## Dynlt2b Dynein light chain Tctex-type protein 2B in Mus musculus

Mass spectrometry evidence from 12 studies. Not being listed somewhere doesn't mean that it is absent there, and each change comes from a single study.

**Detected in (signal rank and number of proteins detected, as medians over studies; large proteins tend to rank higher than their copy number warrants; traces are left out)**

  round spermatids: rank 810 of 6100 (2 studies, 390 to 1200)
  testis: rank 2400 of 5500 (6 studies, 710 to 3200)
  forebrain: rank 4800 of 7600 (1 study)

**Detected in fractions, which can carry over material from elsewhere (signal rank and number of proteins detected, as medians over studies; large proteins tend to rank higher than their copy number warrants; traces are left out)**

  brain microvessels, microvascular fragments: rank 1800 of 9100 (1 study)

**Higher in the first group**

  sorted male germ cells from mouse testis; early pachytene vs zygotene spermatocytes: 5.8x (n=3)

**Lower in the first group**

  testis of six-week-old male C57 mice; NHWD870 (4 mg/kg, 3 weeks) vs untreated: 1.6x (n=3)

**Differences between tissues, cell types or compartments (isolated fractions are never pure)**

  mouse neural stem cells; nucleus vs cytosol: 1.5x lower (n=4)